# Glycosyltransferase 8 domain-containing protein 1 (Glt8d1) in Mus musculus [Q6NSU3]

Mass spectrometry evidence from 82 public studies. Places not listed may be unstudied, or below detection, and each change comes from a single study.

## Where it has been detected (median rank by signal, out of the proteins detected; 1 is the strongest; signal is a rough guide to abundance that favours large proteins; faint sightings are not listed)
* ovary: no. 1400 of 5900 (1 study)
* pancreatic islets: no. 1600 of 7200 (4 studies, 1100 to 1900)
* round spermatids: no. 1700 of 5200 (1 study)
* fibroblasts: no. 2300 of 7900 (1 study)
* calvarial osteoblasts: no. 2100 of 4800 (1 study)
* cardiomyocytes: no. 2300 of 5500 (1 study)
* lymph node fibroblastic reticular cells: no. 1700 of 2800 (1 study)
* MIN6 cells: no. 3000 of 8300 (1 study)
* astrocytes: no. 2800 of 6800 (2 studies, 1300 to 4200)
* podocytes: no. 3000 of 7400 (1 study)
* testis: no. 2900 of 7200 (5 studies, 2100 to 6400)
* tenocytes: no. 2700 of 6200 (1 study)
* spermatogonia: no. 2500 of 4600 (1 study)
* IMG microglial cells: no. 3200 of 7700 (2 studies, 3000 to 3500)
* late 2-cell embryo: no. 2700 of 5200 (2 studies, 2200 to 3100)
* late 1-cell embryo: no. 2800 of 5200 (2 studies, 2300 to 3300)
* C2C12 cells: no. 3100 of 6100 (2 studies, 2900 to 3300)
* sperm: no. 2700 of 4600 (2 studies, 2300 to 3100)
* primary myoblasts: no. 3100 of 6000 (1 study)
* lung fibroblasts: no. 3400 of 7100 (1 study)
* brain endothelial cells: no. 3500 of 7200 (1 study)
* cortical astrocytes: no. 3400 of 6500 (1 study)
* embryonic fibroblasts: no. 3500 of 6700 (11 studies, middle half 3200 to 3800)
* MII oocytes: no. 3100 of 5200 (2 studies, 2800 to 3400)
* macrophages: no. 3200 of 5500 (2 studies, 3100 to 3300)
* sciatic nerve: no. 3600 of 7100 (2 studies, 3400 to 3900)
* visceral adipose tissue: no. 4100 of 8700 (1 study)
* spinal cord stem cell cultures: no. 3200 of 4900 (1 study)
* mIMCD3 cells: no. 3400 of 5500 (1 study)
* subcutaneous adipose tissue: no. 4400 of 8700 (1 study)
* heart left ventricle: no. 3300 of 5000 (1 study)
* spinal cord neural stem cells: no. 3500 of 5400 (1 study)
* cultured microglia: no. 4000 of 7000 (1 study)
* neural progenitor cells: no. 3800 of 6300 (1 study)
* MEF cells: no. 3500 of 5100 (1 study)
* NSC-34 cells: no. 4000 of 6300 (1 study)
* microglia: no. 4300 of 7200 (4 studies, 3900 to 5500)
* Neuro-2a cells: no. 4300 of 7200 (2 studies, 4200 to 4400)
* thoracic aorta: no. 4500 of 7900 (1 study)
* RAW264.7 cells: no. 4100 of 6200 (1 study)
* bone marrow-derived macrophages: no. 4200 of 6300 (4 studies, 3500 to 4300)
* pancreas: no. 4600 of 7400 (2 studies, 4100 to 5200)
* BV-2 cells: no. 4900 of 8100 (1 study)
* spinal cord macrophages: no. 5100 of 8400 (1 study)
* dorsal root ganglion: no. 5000 of 7900 (3 studies, 3500 to 5500)
* colon: no. 5300 of 8700 (2 studies, 4100 to 6600)
* cortical neurons: no. 4800 of 6900 (1 study)
* glomeruli: no. 5800 of 9700 (1 study)
* kidney glomerulus: no. 5700 of 8800 (1 study)
* primary neurons: no. 6000 of 9200 (1 study)

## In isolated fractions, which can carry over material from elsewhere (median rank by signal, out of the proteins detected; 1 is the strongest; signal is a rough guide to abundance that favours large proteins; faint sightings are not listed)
* bone marrow, membranes: no. 2700 of 8900 (1 study)

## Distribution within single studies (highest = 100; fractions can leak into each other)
* fractions of 4T1 cells: motile vesicles 100, 2800 g pellet 65, small extracellular vesicles 40, blebbisomes 34, down to large extracellular vesicles 21

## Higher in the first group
* liver of male C57BL/6 mice; CCl4 vs olive oil control: 1.6× (n=3)
* oocytes isolated from mouse ovaries; postnatal day 5 vs day 2: 2.3× (n=6)
* islets of Langerhans from young adult mice; beta-cell Atg7 knockout vs littermate control: 1.5× (n=3)
* right ventricle of mice; Pkp2 conditional knockout vs control: 1.5× (n=5)

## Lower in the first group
* primary B cells from mouse lymph nodes, activated in culture; rapamycin vs no rapamycin, both with anti-IgM + anti-CD40 + IL-4: quantified only in IgM+CD40+IL-4 (n=3)
* mouse embryonic fibroblasts and early iPSC colonies during reprogramming with Yamanaka factors; day 3 vs day 0 of reprogramming, CYLD-deficient: 1.7× (n=3)
* immortalized adult-derived mouse microglial (IMG) cells; LPS (24 h) vs untreated, in wild type cells: 1.5× (n=3)
* immortalized adult-derived mouse microglial (IMG) cells; LPS (24 h) vs untreated, in Kdm5b knockout cells: 1.6× (n=3)
* liver of male C57BL/6 mice; NPLC0393 vs no NPLC0393, both with CCl4: 1.4× (n=3)
* quiescent primary lung fibroblasts from mice, grown to confluence in culture; 450 mOsm/l medium vs 350 mOsm/l control, both at 37 °C: 1.5× (n=2)
* mouse MBEC4 brain microvascular endothelial cells; low arginine vs normal arginine medium, both with DMSO: 1.6× (n=3)
* mouse MBEC4 brain microvascular endothelial cells; low arginine vs normal arginine medium, both with GCN2iB: 1.7× (n=3)
* mouse embryonic fibroblast (MEF) cells; osmotic stress (sucrose 450 mosm/L, 24 h) vs control medium, both Bpgm knockdown: 1.6× (n=5)
* pancreatic islets of female mice; beta-cell Vps41 knockout vs floxed control: 1.7× (n=3)
* sciatic nerve of C57BL/6J mice; 14-week-old vs 4-week-old females: 1.8× (n=3)

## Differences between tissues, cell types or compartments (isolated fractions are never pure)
* extracellular vesicles from mouse 4T1 breast cancer cells; MoVes vs small EVs: 2.7× higher (n=3)
* extracellular vesicles from mouse 4T1 breast cancer cells; MoVes vs large EVs: 3.8× higher (n=3)